HDHD3 – Haloacid dehalogenase-like hydrolase domain-containing protein 3, Homo sapiens (entries 1 to 270 of 541)

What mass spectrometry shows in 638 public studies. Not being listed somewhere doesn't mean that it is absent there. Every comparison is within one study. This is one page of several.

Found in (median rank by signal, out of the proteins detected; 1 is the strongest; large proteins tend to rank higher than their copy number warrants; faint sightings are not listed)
• placental villi (Homo sapiens with Zika virus) — no. 140 of 3200 (1 study)
• placental villi — no. 170 of 3200 (1 study)
• induced hepatocytes — no. 280 of 5900 (1 study)
• high-grade glioma — no. 280 of 4600 (1 study)
• gastric tumor tissue — no. 180 of 1500 (1 study)
• jejunal enterocytes — no. 380 of 6200 (1 study)
• jejunal mucosa — no. 420 of 6400 (1 study)
• intestinal organoid monolayers (Homo sapiens with microbial community) — no. 540 of 6300 (1 study)
• pancreatic ductal adenocarcinoma xenograft (Homo sapiens with Mus musculus) — no. 370 of 2800 (1 study)
• primary hepatocytes — no. 540 of 4900 (3 studies, 510 to 690)
• hepatocytes — no. 470 of 3500 (7 studies, 460 to 1200)
• hepatocyte-like cells — no. 450 of 3300 (1 study)
• intestine — no. 420 of 2600 (1 study)
• colon goblet cells — no. 690 of 6800 (1 study)
• hepatic progenitor cells — no. 500 of 3400 (1 study)
• jejunal enteroids — no. 720 of 6700 (1 study)
• adrenal medulla — no. 450 of 2400 (1 study)
• skin tumor — no. 760 of 6500 (1 study)
• adrenal gland — no. 750 of 6300 (3 studies, 520 to 760)
• colorectal adenoma — no. 700 of 5200 (2 studies, 450 to 960)
• kidney cortex — no. 740 of 4600 (2 studies)
• kidney — no. 640 of 3000 (9 studies, middle half 580 to 730)
• rectal cancer — no. 760 of 4000 (1 study)
• small intestine epithelium — no. 370 of 890 (1 study)
• alveolar type 2 epithelial cells — no. 640 of 2600 (1 study)
• perirhinal cortex — no. 880 of 4900 (1 study)
• liver — no. 860 of 4700 (21 studies, middle half 700 to 940)
• transplanted colon organoids — no. 890 of 4700 (1 study)
• intestinal epithelial cell monolayers — no. 1000 of 5500 (1 study)
• pancreas — no. 940 of 4500 (5 studies, 470 to 1400)
• hepatocyte spheroids — no. 790 of 3200 (3 studies, 720 to 1000)
• enteroids — no. 1100 of 6300 (1 study)
• CD34+ hematopoietic stem/progenitor cells — no. 1200 of 7000 (1 study)
• naive T cells — no. 1100 of 5400 (1 study)
• 2-cell embryo — no. 1100 of 6100 (1 study)
• duodenum — no. 560 of 1500 (1 study)
• anterior lens capsule — no. 1100 of 5500 (1 study)
• entorhinal cortex — no. 1100 of 4800 (1 study)
• CA1 region of hippocampus — no. 1100 of 5300 (1 study)
• skin organoid epidermis — no. 1300 of 7100 (1 study)
• skin mast cells — no. 870 of 2900 (1 study)
• kidney tubulointerstitium — no. 1300 of 6800 (1 study)
• liver metastasis — no. 1400 of 7000 (1 study)
• stem cell-derived islets — no. 1100 of 4700 (1 study)
• temporal artery — no. 1100 of 4200 (1 study)
• occipital artery — no. 1100 of 4200 (1 study)
• Caco-2 cells — no. 1200 of 5200 (5 studies, 520 to 4700)
• thyroid gland — no. 1100 of 4000 (3 studies, 600 to 2000)
• mammary xenograft tumor (Homo sapiens with Mus musculus) — no. 1600 of 8100 (1 study)
• pancreatic islets — no. 1300 of 5800 (2 studies, 1200 to 1400)
• granulosa cells — no. 1100 of 4000 (4 studies, 620 to 1500)
• kidney tubules — no. 1200 of 5000 (1 study)
• exocrine pancreas — no. 1400 of 5800 (2 studies, 920 to 1800)
• SW1463 cells — no. 1700 of 8600 (1 study)
• PNT1A cells — no. 1300 of 5300 (1 study)
• memory T cells — no. 1300 of 5500 (1 study)
• cardiac organoids — no. 1300 of 5200 (2 studies, 1200 to 1500)
• germinal vesicle oocytes — no. 1500 of 6000 (1 study)
• pancreatic duct-like organoids — no. 1400 of 5200 (2 studies, 1200 to 1600)
• iPSC-derived microglia — no. 1600 of 6500 (3 studies, 1400 to 3100)
• bronchoalveolar lavage fluid — no. 1300 of 4600 (1 study)
• DKFZ-BT66 cells — no. 1500 of 5700 (1 study)
• esophagus — no. 1500 of 5900 (2 studies, 1300 to 1700)
• SK-MEL-28 cells — no. 2100 of 11000 (1 study)
• prostate cancer organoids — no. 1700 of 7100 (1 study)
• OE19 cells — no. 1200 of 3200 (1 study)
• AML blasts — no. 1500 of 5800 (2 studies, 1500 to 1600)
• iPSC-derived cardiomyocytes — no. 1600 of 6300 (4 studies, 1600 to 2900)
• liver spheroids — no. 1300 of 3700 (2 studies, 940 to 1600)
• organotypic epidermis — no. 1700 of 6700 (1 study)
• colon mucosa — no. 1300 of 3700 (4 studies, 730 to 1600)
• ileum — no. 1300 of 3500 (1 study)
• adipose tissue mast cells — no. 1200 of 3000 (1 study)
• colorectal tumor — no. 1400 of 4000 (5 studies, 1100 to 2700)
• CD34+ bone marrow cells — no. 1400 of 4100 (1 study)
• pancreatic tumor epithelium — no. 1200 of 3200 (1 study)
• pancreatic stroma — no. 1600 of 5300 (1 study)
• HepaRG cells — no. 1100 of 2200 (3 studies, 750 to 1200)
• HEK293T cells (Homo sapiens with Severe acute respiratory syndrome coronavirus 2) — no. 1600 of 5200 (1 study)
• colon — no. 1500 of 4400 (7 studies, 1000 to 2900)
• mobilized peripheral blood CD34+ cells — no. 2100 of 8300 (1 study)
• LS1034 cells — no. 2000 of 7900 (1 study)
• left atrium — no. 1700 of 5300 (1 study)
• exocrine pancreas parenchyma — no. 1200 of 2500 (1 study)
• paraganglioma — no. 1400 of 3500 (1 study)
• thyroid — no. 1100 of 2200 (1 study)
• diffuse intrinsic pontine glioma cells — no. 1500 of 3800 (1 study)
• right atrium — no. 1700 of 5200 (2 studies, 1600 to 1900)
• AGS cells — no. 1700 of 5300 (3 studies, 1400 to 3200)
• myocardium — no. 1300 of 2800 (1 study)
• LS180 cells — no. 2500 of 11000 (1 study)
• tubulointerstitium — no. 880 of 1300 (1 study)
• platelets — no. 1400 of 3500 (5 studies, 910 to 2200)
• peripheral blood mononuclear cells — no. 1900 of 6300 (3 studies, 1400 to 4100)
• placenta — no. 1200 of 2500 (1 study)
• left ventricle myocardium — no. 1300 of 2700 (2 studies, 830 to 1700)
• white matter — no. 1800 of 5200 (2 studies, 1700 to 1900)
• leukemic stem/progenitor cells — no. 2200 of 7800 (1 study)
• right ventricle myocardium — no. 1300 of 2600 (1 study)
• nasal epithelium ALI culture (Homo sapiens with Severe acute respiratory syndrome coronavirus 2) — no. 1700 of 4300 (1 study)
• hippocampus — no. 1600 of 4100 (4 studies, 560 to 2400)
• colon organoids — no. 1900 of 5400 (2 studies)
• Huh1 cells — no. 1900 of 5900 (2 studies, 1400 to 2500)
• substantia nigra — no. 1800 of 5000 (2 studies)
• dentate gyrus — no. 1800 of 4900 (1 study)
• epidermis — no. 1300 of 2400 (2 studies, 710 to 1800)
• LNCaP cells — no. 2000 of 6100 (6 studies, 1500 to 3600)
• cerebral cortex — no. 1900 of 5500 (5 studies, 1000 to 3600)
• medulloblastoma — no. 2300 of 8200 (1 study)
• Capan-2 cells — no. 1800 of 4900 (1 study)
• Huh7 cells (Homo sapiens with SARS coronavirus) — no. 2100 of 6500 (1 study)
• medulloblastoma tumor — no. 2400 of 8300 (1 study)
• pelvis — no. 1900 of 5400 (1 study)
• lung adenocarcinoma cells — no. 2200 of 7100 (2 studies, 1700 to 2700)
• C3A cells — no. 1600 of 3400 (1 study)
• amygdala — no. 1100 of 1700 (1 study)
• NCI-H292 cells — no. 1200 of 2000 (1 study)
• gastric cancer cell lines — no. 2300 of 7500 (1 study)
• nasal epithelium ALI culture — no. 1800 of 4300 (1 study)
• HBLAK cells — no. 1300 of 2400 (1 study)
• colorectal cancer organoids — no. 1800 of 4600 (4 studies, 400 to 3800)
• AsPC-1 cells — no. 2000 of 5300 (2 studies, 1800 to 2200)
• heart left ventricle — no. 2000 of 5500 (3 studies, 1300 to 2300)
• breast tumor — no. 1800 of 4100 (7 studies, 1500 to 3100)
• gastric tumor tissue immune cells — no. 1100 of 1600 (1 study)
• brain organoids (Homo sapiens with Oropouche virus) — no. 2000 of 5200 (1 study)
• chronic lymphocytic leukemia cells — no. 1700 of 3800 (3 studies, 1100 to 2200)
• patient-derived tumoroids — no. 2300 of 6600 (1 study)
• microglia — no. 2400 of 7200 (1 study)
• OV231 cells — no. 2400 of 7200 (1 study)
• Huh7 cells (Homo sapiens with MERS coronavirus) — no. 2300 of 6900 (1 study)
• CD3+ T cells — no. 1600 of 3100 (1 study)
• KM12C cells — no. 2300 of 6800 (1 study)
• left ventricle — no. 2000 of 5000 (5 studies, 1600 to 2400)
• RT-112 cells — no. 1400 of 2600 (1 study)
• UPMM2 cells — no. 1600 of 3000 (1 study)
• bone marrow plasma cells — no. 2000 of 4900 (2 studies, 1300 to 2800)
• kidney organoids — no. 1800 of 3800 (2 studies, 1700 to 1900)
• pelvis bone marrow — no. 2200 of 5500 (1 study)
• OE33 cells — no. 2200 of 5500 (1 study)
• HCC1937 cells — no. 1900 of 4100 (1 study)
• medulla oblongata — no. 1600 of 2900 (1 study)
• HCT-15 cells — no. 2300 of 5900 (2 studies, 2000 to 2500)
• lung tumor — no. 2200 of 5700 (4 studies, 1800 to 2400)
• iPSC-derived midbrain dopaminergic neurons — no. 2400 of 6800 (2 studies, 2200 to 2700)
• meninges — no. 1500 of 2800 (2 studies, 1300 to 1800)
• HaCaT cells — no. 2300 of 6200 (4 studies, 930 to 3300)
• BT-20 cells — no. 2300 of 6000 (2 studies, 1800 to 2800)
• HCCLM3 cells — no. 2300 of 5800 (1 study)
• conventional CD4+ T cells — no. 1600 of 3000 (1 study)
• brain — no. 1900 of 4300 (4 studies, 720 to 2500)
• Caco-2 cells (Homo sapiens with Severe acute respiratory syndrome coronavirus 2) — no. 2100 of 5100 (4 studies, 1300 to 2800)
• choroid plexus organoids — no. 2400 of 6300 (1 study)
• T47D cells — no. 2200 of 5600 (5 studies, 1800 to 3100)
• hippocampal graft (Homo sapiens with Mus musculus) — no. 2600 of 7600 (1 study)
• cancer cell lines — no. 2600 of 7300 (1 study)
• temporal lobe — no. 1800 of 3800 (1 study)
• articular chondrocytes — no. 2600 of 7200 (1 study)
• prostate tumor orthograft (Homo sapiens with Mus musculus) — no. 1600 of 3000 (1 study)
• KM12SM cells — no. 2500 of 6700 (1 study)
• heart — no. 1800 of 3500 (4 studies, 1300 to 1900)
• skeletal muscle fibers — no. 1700 of 3200 (1 study)
• frontal cortex — no. 1900 of 3700 (5 studies, 1100 to 2200)
• HepG2 cells — no. 2500 of 6400 (18 studies, middle half 2200 to 2900)
• vertebra — no. 2300 of 5700 (1 study)
• skull bone marrow — no. 2000 of 4300 (1 study)
• Huh7 cells — no. 2700 of 7500 (8 studies, middle half 2500 to 3800)
• Calu-3 cells — no. 2700 of 7400 (2 studies, 2500 to 2800)
• skull — no. 2000 of 4200 (2 studies, 1700 to 2300)
• left atrial appendage — no. 1500 of 2200 (1 study)
• head and neck squamous cell carcinoma tumor — no. 3000 of 9200 (1 study)
• EBC-1 cells — no. 2600 of 7100 (1 study)
• peripheral blood leukemia cells — no. 2400 of 5600 (3 studies, 1600 to 2900)
• Calu-3 cells (Homo sapiens with Severe acute respiratory syndrome coronavirus 2) — no. 2700 of 7400 (3 studies, 2700 to 2800)
• regulatory T cells — no. 1800 of 3100 (1 study)
• right atrial appendage — no. 2000 of 3900 (1 study)
• Purkinje cells — no. 1800 of 3400 (1 study)
• HepAD38 cells — no. 2100 of 4400 (1 study)
• olfactory bulb — no. 1700 of 2700 (1 study)
• SK-BR-3 cells — no. 2100 of 4400 (2 studies, 1900 to 2300)
• parietal cortex — no. 1900 of 3700 (1 study)
• HT-29 cells — no. 2900 of 8000 (4 studies, 2300 to 4600)
• cultured adipocytes — no. 2500 of 6000 (1 study)
• pancreatic tumor — no. 2800 of 7600 (3 studies, 1300 to 3100)
• HPAF-II cells — no. 1700 of 2700 (3 studies, 530 to 2000)
• premotor cortex — no. 2000 of 3700 (1 study)
• skin — no. 2400 of 5300 (2 studies, 1900 to 2900)
• MCF-7 cells — no. 2400 of 5400 (25 studies, middle half 1900 to 3200)
• interventricular septum — no. 2400 of 5400 (1 study)
• dorsolateral prefrontal cortex — no. 1800 of 2800 (1 study)
• UPMM3 cells — no. 1900 of 3200 (1 study)
• BT-549 cells — no. 2500 of 5900 (2 studies, 2300 to 2800)
• temporal cortex — no. 2300 of 4800 (2 studies)
• hepatic stellate cells — no. 2700 of 6400 (1 study)
• bile duct — no. 2300 of 4600 (1 study)
• brainstem — no. 2100 of 4000 (1 study)
• CaOV3 cells — no. 2400 of 5000 (1 study)
• A431 cells — no. 3000 of 7900 (3 studies, 3000 to 5300)
• Hep3B2.1-7 cells — no. 2700 of 6600 (1 study)
• 22Rv1 cells — no. 2400 of 5100 (4 studies, 1400 to 2900)
• MDA-MB-415 cells — no. 2100 of 4000 (1 study)
• urinary bladder — no. 2300 of 4600 (1 study)
• subcutaneous adipose tissue — no. 2400 of 4800 (2 studies, 1700 to 3000)
• soleus muscle — no. 2000 of 3600 (1 study)
• melanoma — no. 2900 of 7300 (3 studies, 2900 to 4000)
• QBI-293 cells — no. 2900 of 7000 (1 study)
• breast — no. 2800 of 6600 (2 studies, 2200 to 3400)
• MelJuSo cells — no. 2800 of 6700 (1 study)
• AML cells — no. 2500 of 5400 (2 studies, 2400 to 2700)
• vertebra bone marrow — no. 2600 of 5400 (1 study)
• cerebellum — no. 2100 of 3500 (4 studies, 1400 to 2300)
• CD4+CCR6+ T cells — no. 2500 of 5000 (1 study)
• VL-17A cells — no. 2700 of 6100 (1 study)
• H441 cells — no. 3100 of 7700 (2 studies, 2100 to 4000)
• DLD-1 cells — no. 3300 of 8900 (3 studies, 2400 to 3900)
• neurons — no. 2700 of 5800 (1 study)
• endometrium — no. 2200 of 4000 (1 study)
• RKO cells — no. 3000 of 7300 (3 studies, 2200 to 3100)
• epidermis of skin equivalent — no. 2100 of 3700 (1 study)
• iPSC-derived macrophages — no. 2800 of 6400 (2 studies, 2000 to 3600)
• OVCAR-3 cells — no. 3300 of 8700 (2 studies, 2900 to 3700)
• peripheral blood leukocytes — no. 2300 of 4100 (1 study)
• iris — no. 1900 of 2800 (1 study)
• K562 cells — no. 3100 of 7400 (8 studies, middle half 2700 to 4100)
• cervical squamous cell carcinoma cells — no. 2900 of 6300 (1 study)
• Merkel cell carcinoma xenograft tumor (Homo sapiens with Mus musculus) — no. 3800 of 11000 (1 study)
• lung — no. 3400 of 8800 (3 studies, 2300 to 4000)
• MDA-MB-468 cells — no. 3000 of 6700 (3 studies, 2600 to 3300)
• ovarian carcinoma — no. 2400 of 4400 (1 study)
• A-498 cells — no. 3200 of 7400 (1 study)
• lentoid bodies — no. 3500 of 8700 (1 study)
• neutrophils — no. 2600 of 5000 (1 study)
• Huh7 cells (Homo sapiens with Severe acute respiratory syndrome coronavirus 2) — no. 2900 of 5900 (2 studies, 1700 to 4000)
• double-positive cells — no. 2800 of 5800 (1 study)
• pancreatic cancer cell lines — no. 2200 of 3500 (1 study)
• proximal tubular epithelial cells — no. 3000 of 6400 (1 study)
• LNCaP AI cells — no. 3100 of 6700 (1 study)
• BT-474 cells — no. 2900 of 5800 (4 studies, 2400 to 3200)
• iPSC-derived retinal pigment epithelium — no. 3300 of 7600 (1 study)
• NIH:OVCAR-3 cells — no. 2700 of 4900 (1 study)
• induced regulatory T cells — no. 2200 of 3500 (1 study)
• occipital cortex — no. 2400 of 3800 (1 study)
• BeWo b30 cells — no. 2200 of 3400 (1 study)
• craniopharyngioma — no. 2300 of 3600 (1 study)
• iPSC-derived neurons — no. 3200 of 6900 (3 studies, 3100 to 4600)
• pluripotent stem cells — no. 2900 of 5600 (1 study)
• ovarian tumor — no. 3300 of 7300 (3 studies, 1900 to 3700)
• HEK293 cells — no. 3300 of 7100 (18 studies, middle half 2500 to 3900)
• MM.1S cells — no. 3200 of 6900 (4 studies, 2800 to 4600)
• PEO1 cells — no. 3100 of 6300 (1 study)
• cultured cancer cells — no. 3600 of 8300 (1 study)
• A549-ACE2 cells (Homo sapiens with Severe acute respiratory syndrome-related coronavirus) — no. 2900 of 5700 (1 study)
• pericytes — no. 3200 of 6500 (1 study)
• VCaP cells — no. 3100 of 6300 (2 studies, 2800 to 3400)
• pancreatic neuroendocrine neoplasm — no. 3300 of 7000 (1 study)
• cardiac microtissue — no. 2300 of 3300 (1 study)
• cortical organoids — no. 2800 of 4900 (3 studies, 2600 to 2800)
• HSC-6 cells — no. 2300 of 3200 (1 study)
• iPSC-derived astrocytes — no. 3300 of 6800 (3 studies, 2900 to 4700)
• PeTa cells — no. 2400 of 3700 (1 study)
• GP2d cells — no. 3200 of 6200 (1 study)
• MDA-MB-231 cells — no. 3400 of 7000 (7 studies, 2400 to 3900)
• acute myeloid leukemia cells — no. 2600 of 4300 (1 study)
• SET-2 cells — no. 3100 of 5900 (1 study)
• A549-ACE2 cells — no. 3000 of 5700 (1 study)
• HEL92.1.7 cells — no. 3100 of 5800 (1 study)
• pericytes (Homo sapiens with Human immunodeficiency virus 1 with Severe acute respiratory syndrome coronavirus 2) — no. 3300 of 6500 (1 study)
• MCF7 and T47D cells — no. 3500 of 7400 (1 study)
• SNU-C5 cells (Homo sapiens with Escherichia coli) — no. 3900 of 9100 (1 study)
• A549 cells — no. 3500 of 7300 (16 studies, middle half 2700 to 4000)